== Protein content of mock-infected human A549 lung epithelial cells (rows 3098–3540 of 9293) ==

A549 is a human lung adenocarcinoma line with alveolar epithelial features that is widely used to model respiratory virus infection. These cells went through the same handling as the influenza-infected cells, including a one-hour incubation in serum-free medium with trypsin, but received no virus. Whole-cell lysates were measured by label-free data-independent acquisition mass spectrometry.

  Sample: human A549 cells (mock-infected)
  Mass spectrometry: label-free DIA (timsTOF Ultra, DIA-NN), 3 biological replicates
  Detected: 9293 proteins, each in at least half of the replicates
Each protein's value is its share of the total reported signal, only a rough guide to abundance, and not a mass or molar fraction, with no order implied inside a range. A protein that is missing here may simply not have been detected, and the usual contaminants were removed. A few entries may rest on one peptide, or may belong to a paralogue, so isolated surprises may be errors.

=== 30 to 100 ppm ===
AARSD1 (Alanyl-tRNA editing protein Aarsd1); ABCC4 (ATP-binding cassette sub-family C member 4); ABCF3 (ATP-binding cassette sub-family F member 3); ABLIM1 (Actin-binding LIM protein 1); ACOX1 (Peroxisomal acyl-coenzyme A oxidase 1); ACSM4 (Acyl-coenzyme A synthetase ACSM4, mitochondrial); ACSS2 (Acetyl-coenzyme A synthetase, cytoplasmic); ACY1 (Aminoacylase-1).
ADAM9 (Disintegrin and metalloproteinase domain-containing protein 9); ADCK5 (Uncharacterized aarF domain-containing protein kinase 5); ADD3 (Gamma-adducin); ADNP (Activity-dependent neuroprotector homeobox protein); ADPGK (ADP-dependent glucokinase); AFDN (Afadin); AFF4 (AF4/FMR2 family member 4); AGO2 (Protein argonaute-2).
AGPAT2 (1-acyl-sn-glycerol-3-phosphate acyltransferase beta); AGPAT5 (1-acyl-sn-glycerol-3-phosphate acyltransferase epsilon); ALDH5A1 (Succinate-semialdehyde dehydrogenase, mitochondrial); ALG1 (Chitobiosyldiphosphodolichol beta-mannosyltransferase); ALG8 (Dolichyl pyrophosphate Glc1Man9GlcNAc2 alpha-1,3-glucosyltransferase); ANXA8L1 (Annexin A8-like protein 1); AP4E1 (AP-4 complex subunit epsilon-1); APP (Amyloid-beta precursor protein).
APPL1 (DCC-interacting protein 13-alpha); AQR (RNA helicase aquarius); ARAF (Serine/threonine-protein kinase A-Raf); ARHGAP35 (Rho GTPase-activating protein 35); ARMCX3 (Armadillo repeat-containing X-linked protein 3); ARMH3 (Armadillo-like helical domain-containing protein 3); ARSL (Arylsulfatase L); ASAP1 (Arf-GAP with SH3 domain, ANK repeat and PH domain-containing protein 1).
ASXL2 (Putative Polycomb group protein ASXL2); ATL2 (Atlastin-2); ATP11A (Phospholipid-transporting ATPase IH); ATP6AP1 (V-type proton ATPase subunit S1); ATPAF2 (ATP synthase mitochondrial F1 complex assembly factor 2); ATXN3 (Ataxin-3); ATXN7L3B (Ataxin-7-like protein 3B); BCAS2 (Pre-mRNA-splicing factor SPF27).
BCL10 (B-cell lymphoma/leukemia 10); BICD2 (Protein bicaudal D homolog 2); BLM (RecQ-like DNA helicase BLM); BLOC1S1 (Biogenesis of lysosome-related organelles complex 1 subunit 1); BLOC1S2 (Biogenesis of lysosome-related organelles complex 1 subunit 2); BRAT1 (Integrator complex assembly factor BRAT1); C11orf98 (Uncharacterized protein C11orf98); C1orf174 (UPF0688 protein C1orf174).
CA8 (Carbonic anhydrase-related protein); CASP8 (Caspase-8); CAVIN3 (Caveolae-associated protein 3); CBFB (Core-binding factor subunit beta); CBX8 (Chromobox protein homolog 8); CCDC22 (Coiled-coil domain-containing protein 22); CCDC50 (Coiled-coil domain-containing protein 50); CCDC7 (Coiled-coil domain-containing protein 7).
CCDC86 (Coiled-coil domain-containing protein 86); CCPG1 (Cell cycle progression protein 1); CCZ1B/CCZ1 (Vacuolar fusion protein CCZ1 homolog B); CDC27 (Cell division cycle protein 27 homolog); CDC42EP4 (Cdc42 effector protein 4); CDH1 (Cadherin-1); CDK7 (Cyclin-dependent kinase 7); CDKN2AIPNL (CDKN2AIP N-terminal-like protein).
CETN2 (Centrin-2); CHCHD2 (Coiled-coil-helix-coiled-coil-helix domain-containing protein 2); CHLSN (Protein cholesin); CHURC1 (Protein Churchill); CIAO1 (Probable cytosolic iron-sulfur protein assembly protein CIAO1); CIAO2A (Cytosolic iron-sulfur assembly component 2A); CIAO2B (Cytosolic iron-sulfur assembly component 2B); CKMT1A (Creatine kinase U-type, mitochondrial).
CLASP1 (CLIP-associating protein 1); CLCC1 (Chloride channel CLIC-like protein 1); CNNM4 (Metal transporter CNNM4); COIL (Coilin); COMMD7 (COMM domain-containing protein 7); COQ9 (Ubiquinone biosynthesis protein COQ9, mitochondrial); COX20 (Cytochrome c oxidase assembly protein COX20, mitochondrial); CPSF3 (Cleavage and polyadenylation specificity factor subunit 3).
CSTF2T (Cleavage stimulation factor subunit 2 tau variant); CTTNBP2NL (CTTNBP2 N-terminal-like protein); CUTA (Protein CutA); CYBRD1 (Plasma membrane ascorbate-dependent reductase CYBRD1); CYFIP2 (Cytoplasmic FMR1-interacting protein 2); CYP20A1 (Cytochrome P450 20A1); DAGLB (Diacylglycerol lipase-beta); DBR1 (Lariat debranching enzyme).
DCAF13 (DDB1- and CUL4-associated factor 13); DCBLD2 (Discoidin, CUB and LCCL domain-containing protein 2); DCK (Deoxycytidine kinase); DCPS (m7GpppX diphosphatase); DCTD (Deoxycytidylate deaminase); DCTN3 (Dynactin subunit 3); DCXR (L-xylulose reductase); DDI2 (Protein DDI1 homolog 2).
DDX28 (Probable ATP-dependent RNA helicase DDX28); DENND10 (DENN domain-containing protein 10); DERL2 (Derlin-2); DGKA (Diacylglycerol kinase alpha); DHTKD1 (2-oxoadipate dehydrogenase complex component E1); DHX16 (Pre-mRNA-splicing factor ATP-dependent RNA helicase DHX16); DHX29 (ATP-dependent RNA helicase DHX29); DHX38 (Pre-mRNA-splicing factor ATP-dependent RNA helicase PRP16).
DIMT1 (Dimethyladenosine transferase); DLG5 (Disks large homolog 5); DLGAP4 (Disks large-associated protein 4); DMTN (Dematin); DNAJB4 (DnaJ homolog subfamily B member 4); DOCK10 (Dedicator of cytokinesis protein 10); DRAP1 (Dr1-associated corepressor); DUSP12 (Dual specificity protein phosphatase 12).
EHMT2 (Histone-lysine N-methyltransferase EHMT2); EIF2B2 (Translation initiation factor eIF2B subunit beta); EPN2 (Epsin-2); EPS15 (Epidermal growth factor receptor substrate 15); ERAP1 (Endoplasmic reticulum aminopeptidase 1); ERLEC1 (Endoplasmic reticulum lectin 1); ETFDH (Electron transfer flavoprotein-ubiquinone oxidoreductase, mitochondrial); ETHE1 (Persulfide dioxygenase ETHE1, mitochondrial).
EXOC6 (Exocyst complex component 6); EXOSC3 (Exosome complex component RRP40); FAF1 (FAS-associated factor 1); FAM114A1 (Protein NOXP20); FAM169A (Soluble lamin-associated protein of 75 kDa); FAM83H (Protein FAM83H); FASTKD2 (FAST kinase domain-containing protein 2, mitochondrial); FASTKD5 (FAST kinase domain-containing protein 5, mitochondrial).
FCF1 (rRNA-processing protein FCF1 homolog); FERMT1 (Fermitin family homolog 1); FGF2 (Fibroblast growth factor 2); FKBP1B (Peptidyl-prolyl cis-trans isomerase FKBP1B); FN3KRP (Ketosamine-3-kinase); FNBP1L (Formin-binding protein 1-like); FNTB (Protein farnesyltransferase subunit beta); FRK (Tyrosine-protein kinase FRK).
FUCA2 (Plasma alpha-L-fucosidase); FUT8 (Alpha-(1,6)-fucosyltransferase); GABPA (GA-binding protein alpha chain); GALNS (N-acetylgalactosamine-6-sulfatase); GALNT7 (N-acetylgalactosaminyltransferase 7); GCA (Grancalcin); GEMIN2 (Gem-associated protein 2); GEMIN4 (Gem-associated protein 4).
GEMIN6 (Gem-associated protein 6); GHDC (GH3 domain-containing protein); GINS1 (DNA replication complex GINS protein PSF1); GLA (Alpha-galactosidase A); GLTP (Glycolipid transfer protein); GLUD2 (Glutamate dehydrogenase 2, mitochondrial); GMPPB (Mannose-1-phosphate guanylyltransferase catalytic subunit beta); GNL1 (Guanine nucleotide-binding protein-like 1).
GOLGA3 (Golgin subfamily A member 3); GSTZ1 (Maleylacetoacetate isomerase); GTF2B (Transcription initiation factor IIB); GTF2F2 (General transcription factor IIF subunit 2); GTF3C1 (General transcription factor 3C polypeptide 1); GTF3C2 (General transcription factor 3C polypeptide 2); HAUS6 (HAUS augmin-like complex subunit 6); HAUS8 (HAUS augmin-like complex subunit 8).
HDGFL3 (Hepatoma-derived growth factor-related protein 3); HMGCL (Hydroxymethylglutaryl-CoA lyase, mitochondrial); HMGN4 (High mobility group nucleosome-binding domain-containing protein 4); HS2ST1 (Heparan sulfate 2-O-sulfotransferase 1); HSPA12A (Heat shock 70 kDa protein 12A); IFI16 (Gamma-interferon-inducible protein 16); IFT74 (Intraflagellar transport protein 74 homolog); IGSF3 (Immunoglobulin superfamily member 3).
ILKAP (Integrin-linked kinase-associated serine/threonine phosphatase 2C); IMPA2 (Inositol monophosphatase 2); INO80C (INO80 complex subunit C); IPO11 (Importin-11); ITPR2 (Inositol 1,4,5-trisphosphate-gated calcium channel ITPR2); ITPR3 (Inositol 1,4,5-trisphosphate-gated calcium channel ITPR3); IVD (Isovaleryl-CoA dehydrogenase, mitochondrial); KIF11 (Kinesin-like protein KIF11).
KIF15 (Kinesin-like protein KIF15); KIF1B (Kinesin-like protein KIF1B); KIF5C (Kinesin heavy chain isoform 5C); KIFC3 (Kinesin-like protein KIFC3); LDLR (Low-density lipoprotein receptor); LEPROTL1 (Leptin receptor overlapping transcript-like 1); LGMN (Legumain); LIN7A (Protein lin-7 homolog A).
LITAF (Lipopolysaccharide-induced tumor necrosis factor-alpha factor); LMAN2L (VIP36-like protein); LMF2 (Lipase maturation factor 2); LNPK (Endoplasmic reticulum junction formation protein lunapark); LPCAT2 (Lysophosphatidylcholine acyltransferase 2); LPCAT3 (Lysophospholipid acyltransferase 5); LPCAT4 (Lysophospholipid acyltransferase LPCAT4); LRPAP1 (Alpha-2-macroglobulin receptor-associated protein).
LRRC8E (Volume-regulated anion channel subunit LRRC8E); LSG1 (Large subunit GTPase 1 homolog); LUZP1 (Leucine zipper protein 1); MAIP1 (m-AAA protease-interacting protein 1, mitochondrial); MAK16 (Protein MAK16 homolog); MALT1 (Mucosa-associated lymphoid tissue lymphoma translocation protein 1); MAP1S (Microtubule-associated protein 1S); MAP2 (Microtubule-associated protein 2).
MAP2K4 (Dual specificity mitogen-activated protein kinase kinase 4); MAPRE3 (Microtubule-associated protein RP/EB family member 3); MCMBP (Mini-chromosome maintenance complex-binding protein); MDP1 (Magnesium-dependent phosphatase 1); MECP2 (Methyl-CpG-binding protein 2); MECR (Enoyl-[acyl-carrier-protein] reductase, mitochondrial); MED18 (Mediator of RNA polymerase II transcription subunit 18); MED23 (Mediator of RNA polymerase II transcription subunit 23).
METTL13 (eEF1A lysine and N-terminal methyltransferase); MGME1 (Mitochondrial genome maintenance exonuclease 1); MOB2 (MOB kinase activator 2); MON2 (Protein MON2 homolog); MOSPD2 (Motile sperm domain-containing protein 2); MPP2 (MAGUK p55 subfamily member 2); MPZL1 (Myelin protein zero-like protein 1); MRFAP1 (MORF4 family-associated protein 1).
MRPL33 (Large ribosomal subunit protein bL33m); MRPL35 (Large ribosomal subunit protein bL35m); MRPL53 (Large ribosomal subunit protein mL53); MRPS11 (Small ribosomal subunit protein uS11m); MSI2 (RNA-binding protein Musashi homolog 2); MSRA (Mitochondrial peptide methionine sulfoxide reductase); MSTO1 (Protein misato homolog 1); MUC5AC (Mucin-5AC).
MUC5B (Mucin-5B); MYLK (Myosin light chain kinase, smooth muscle); MYO5A (Unconventional myosin-Va); NADSYN1 (Glutamine-dependent NAD(+) synthetase); NCK1 (SH2/SH3 adapter protein NCK1); NCOR1 (Nuclear receptor corepressor 1); NDUFA6 (NADH dehydrogenase [ubiquinone] 1 alpha subcomplex subunit 6); NDUFAB1 (Acyl carrier protein, mitochondrial).
NECTIN2 (Nectin-2); NEDD4 (E3 ubiquitin-protein ligase NEDD4); NELFA (Negative elongation factor A); NF1 (Neurofibromin); NFKB1 (Nuclear factor NF-kappa-B p105 subunit); NFYB (Nuclear transcription factor Y subunit beta); NOB1 (RNA-binding protein NOB1); NOP14 (Nucleolar protein 14).
NQO2 (Ribosyldihydronicotinamide dehydrogenase [quinone]); NR4A1 (Nuclear receptor subfamily 4immunitygroup A member 1); NRAS (GTPase NRas); NRBP1 (Nuclear receptor-binding protein); NSRP1 (Nuclear speckle splicing regulatory protein 1); NTMT1 (N-terminal Xaa-Pro-Lys N-methyltransferase 1); NUDCD3 (NudC domain-containing protein 3); NUDT19 (Acyl-coenzyme A diphosphatase NUDT19).
NUMB (Protein numb homolog); NUP35 (Nucleoporin NUP35); NUP50 (Nuclear pore complex protein Nup50); NUP58 (Nucleoporin p58/p45); OCRL (Inositol polyphosphate 5-phosphatase OCRL); ORC2 (Origin recognition complex subunit 2); OS9 (Protein OS-9); OSBPL8 (Oxysterol-binding protein-related protein 8).
OSTF1 (Osteoclast-stimulating factor 1); OTUD6B (Deubiquitinase OTUD6B); OTULIN (Ubiquitin thioesterase otulin); PAK1 (Serine/threonine-protein kinase PAK 1); PATL1 (Protein PAT1 homolog 1); PCCB (Propionyl-CoA carboxylase beta chain, mitochondrial); PCNP (PEST proteolytic signal-containing nuclear protein); PCYT1A (Choline-phosphate cytidylyltransferase A).
PDCL3 (Phosducin-like protein 3); PDE4B (3',5'-cyclic-AMP phosphodiesterase 4B); PDE4D (3',5'-cyclic-AMP phosphodiesterase 4D); PDIA5 (Protein disulfide-isomerase A5); PDPK1 (3-phosphoinositide-dependent protein kinase 1); PDZD11 (PDZ domain-containing protein 11); PECR (Peroxisomal trans-2-enoyl-CoA reductase); PELO (Protein pelota homolog).
PEX14 (Peroxisomal membrane protein PEX14); PHAX (Phosphorylated adapter RNA export protein); PHLDA1 (Pleckstrin homology-like domain family A member 1); PIGU (GPI-anchor transamidase component PIGU); PIP4K2A (Phosphatidylinositol 5-phosphate 4-kinase type-2 alpha); PKP2 (Plakophilin-2); PKP3 (Plakophilin-3); PLBD2 (Putative phospholipase B-like 2).
PLCB3 (1-phosphatidylinositol 4,5-bisphosphate phosphodiesterase beta-3); PLD1 (Phospholipase D1); PLEKHA6 (Pleckstrin homology domain-containing family A member 6); POLR2D (DNA-directed RNA polymerase II subunit RPB4); POLR2I (DNA-directed RNA polymerase II subunit RPB9); POLR2J/POLR2J2/POLR2J3 (DNA-directed RNA polymerase II subunit RPB11-a); POP1 (Ribonucleases P/MRP protein subunit POP1); PPFIBP1 (Liprin-beta-1).
PPM1B (Protein phosphatase 1B); PPOX (Protoporphyrinogen oxidase); PRPF38B (Pre-mRNA-splicing factor 38B); PRPSAP1 (Phosphoribosyl pyrophosphate synthase-associated protein 1); PSMG2 (Proteasome assembly chaperone 2); PTER (N-acetyltaurine hydrolase); PTGFRN (Prostaglandin F2 receptor negative regulator); PUS1 (Pseudouridylate synthase 1 homolog).
PUS7 (Pseudouridylate synthase 7 homolog); PYROXD2 (Pyridine nucleotide-disulfide oxidoreductase domain-containing protein 2); Q6ZSR9 (Uncharacterized protein FLJ45252); RAB11FIP1 (Rab11 family-interacting protein 1); RAB3GAP1 (Rab3 GTPase-activating protein catalytic subunit); RAB4B (Ras-related protein Rab-4B); RAB9A (Ras-related protein Rab-9A); RABL3 (Rab-like protein 3).
RALGAPA2 (Ral GTPase-activating protein subunit alpha-2); RAVER1 (Ribonucleoprotein PTB-binding 1); RB1CC1 (RB1-inducible coiled-coil protein 1); RBBP6 (E3 ubiquitin-protein ligase RBBP6); RBM12B (RNA-binding protein 12B); RBM15 (RNA-binding protein 15); RBM27 (RNA-binding protein 27); RBM34 (RNA-binding protein 34).
REPS1 (RalBP1-associated Eps domain-containing protein 1); RETSAT (All-trans-retinol 13,14-reductase); RFC3 (Replication factor C subunit 3); RIC8A (Chaperone Ric-8A); RIDA (2-iminobutanoate/2-iminopropanoate deaminase); RIF1 (Telomere-associated protein RIF1); RMDN1 (Regulator of microtubule dynamics protein 1); RNF123 (E3 ubiquitin-protein ligase RNF123).
RNF181 (E3 ubiquitin-protein ligase RNF181); RPL26L1 (Ribosomal protein uL24-like); RPRD1A (Regulation of nuclear pre-mRNA domain-containing protein 1A); RPS4Y1 (Small ribosomal subunit protein eS4, Y isoform 1); RRAS2 (Ras-related protein R-Ras2); RRP15 (RRP15-like protein); RRP1B (Ribosomal RNA processing protein 1 homolog B); RSF1 (Remodeling and spacing factor 1).
RSRC2 (Arginine/serine-rich coiled-coil protein 2); RTCA (RNA 3'-terminal phosphate cyclase); S100A3 (Protein S100-A3); SAAL1 (Protein SAAL1); SACM1L (Phosphatidylinositol-3-phosphatase SAC1); SAP30BP (SAP30-binding protein); SCYL1 (N-terminal kinase-like protein); SEC24B (Protein transport protein Sec24B).
SEC24D (Protein transport protein Sec24D); SEH1L (Nucleoporin SEH1); SELENOH (Selenoprotein H); SEPTIN6 (Septin-6); SFT2D2 (Vesicle transport protein SFT2B); SGTB (Small glutamine-rich tetratricopeptide repeat-containing protein beta); SH2D4A (SH2 domain-containing protein 4A); SIPA1L1 (Signal-induced proliferation-associated 1-like protein 1).
SLC25A12 (Electrogenic aspartate/glutamate antiporter SLC25A12, mitochondrial); SLC25A35 (Solute carrier family 25 member 35); SLC30A7 (Zinc transporter 7); SLC35A2 (UDP-galactose translocator); SLC35F5 (Solute carrier family 35 member F5); SLC38A1 (Sodium-coupled neutral amino acid symporter 1); SLFN11 (Schlafen family member 11); SLMAP (Sarcolemmal membrane-associated protein).
SMC5 (Structural maintenance of chromosomes protein 5); SMG1 (Serine/threonine-protein kinase SMG1); SMPD4 (Sphingomyelin phosphodiesterase 4); SNAPIN (SNARE-associated protein Snapin); SNX14 (Sorting nexin-14); SPATS2 (Spermatogenesis-associated serine-rich protein 2); SQLE (Squalene monooxygenase); SREK1 (Splicing regulatory glutamine/lysine-rich protein 1).
SRPK2 (SRSF protein kinase 2); SRPRA (Signal recognition particle receptor subunit alpha); STARD9 (StAR-related lipid transfer protein 9); STAU2 (Double-stranded RNA-binding protein Staufen homolog 2); STX2 (Syntaxin-2); STX7 (Syntaxin-7); SUGP1 (SURP and G-patch domain-containing protein 1); SUGP2 (SURP and G-patch domain-containing protein 2).
SUPV3L1 (ATP-dependent RNA helicase SUPV3L1, mitochondrial); SYNE2 (Nesprin-2); SYNRG (Synergin gamma); TACC2 (Transforming acidic coiled-coil-containing protein 2); TARS2 (Threonine--tRNA ligase, mitochondrial); TBC1D4 (TBC1 domain family member 4); TBC1D8B (TBC1 domain family member 8B); TBCC (Tubulin-specific chaperone C).
TBCD (Tubulin-specific chaperone D); TCAF1 (TRPM8 channel-associated factor 1); TCIRG1 (V-type proton ATPase 116 kDa subunit a 3); THADA (tRNA (32-2'-O)-methyltransferase regulator THADA); TMED8 (Protein TMED8); TMEM126A (Transmembrane protein 126A); TMEM33 (Transmembrane protein 33); TMEM70 (Transmembrane protein 70, mitochondrial).
TMF1 (TATA element modulatory factor); TMX4 (Thioredoxin-related transmembrane protein 4); TNFRSF10B (Tumor necrosis factor receptor superfamily member 10B); TNRC6B (Trinucleotide repeat-containing gene 6B protein); TOMM20 (Mitochondrial import receptor subunit TOM20 homolog); TOMM22 (Mitochondrial import receptor subunit TOM22 homolog); TP53I11 (Tumor protein p53-inducible protein 11); TP53RK (EKC/KEOPS complex subunit TP53RK).
TPMT (Thiopurine S-methyltransferase); TPPP3 (Tubulin polymerization-promoting protein family member 3); TRAPPC5 (Trafficking protein particle complex subunit 5); TRIM23 (E3 ubiquitin-protein ligase TRIM23); TRIM3 (Tripartite motif-containing protein 3); TRIP11 (Thyroid receptor-interacting protein 11); TSC22D4 (TSC22 domain family protein 4); TSEN54 (tRNA-splicing endonuclease subunit Sen54).
TTC19 (Tetratricopeptide repeat protein 19, mitochondrial); TTC27 (Tetratricopeptide repeat protein 27); TTC39C (Tetratricopeptide repeat protein 39C); TUBGCP2 (Gamma-tubulin complex component 2); TXNL4A (Thioredoxin-like protein 4A); UBE2S (Ubiquitin-conjugating enzyme E2 S); UBE3A (Ubiquitin-protein ligase E3A); UBP1 (Upstream-binding protein 1).
UEVLD (Ubiquitin-conjugating enzyme E2 variant 3); UGT2A1 (UDP-glucuronosyltransferase 2A1); UNK (RING finger protein unkempt homolog); UQCC2 (Ubiquinol-cytochrome c reductase complex assembly factor 2); UQCRH (Cytochrome b-c1 complex subunit 6, mitochondrial); USP25 (Ubiquitin carboxyl-terminal hydrolase 25); USP34 (Ubiquitin carboxyl-terminal hydrolase 34); USP47 (Ubiquitin carboxyl-terminal hydrolase 47).
UTP18 (U3 small nucleolar RNA-associated protein 18 homolog); VAMP2 (Vesicle-associated membrane protein 2); VCPIP1 (Deubiquitinating protein VCPIP1); VEZT (Vezatin); VIPAS39 (Spermatogenesis-defective protein 39 homolog); VPS26B (Vacuolar protein sorting-associated protein 26B); VSIG10 (V-set and immunoglobulin domain-containing protein 10); WDR20 (WD repeat-containing protein 20).
WDR33 (pre-mRNA 3' end processing protein WDR33); WDR55 (WD repeat-containing protein 55); WDR70 (WD repeat-containing protein 70); WDR74 (WD repeat-containing protein 74); WFS1 (Wolframin); WRAP53 (Telomerase Cajal body protein 1); XAB2 (Pre-mRNA-splicing factor SYF1); XIAP (E3 ubiquitin-protein ligase XIAP).
XPC (DNA repair protein complementing XP-C cells); XPNPEP3 (Xaa-Pro aminopeptidase 3); YEATS2 (YEATS domain-containing protein 2); YIF1B (Protein YIF1B); YTHDC2 (3'-5' RNA helicase YTHDC2); ZC3H7B (Zinc finger CCCH domain-containing protein 7B); ZC3HC1 (Zinc finger C3HC-type protein 1); ZFX (Zinc finger X-chromosomal protein).
ZMYM4 (Zinc finger MYM-type protein 4); ZNF512 (Zinc finger protein 512); ZNF622 (Cytoplasmic 60S subunit biogenesis factor ZNF622).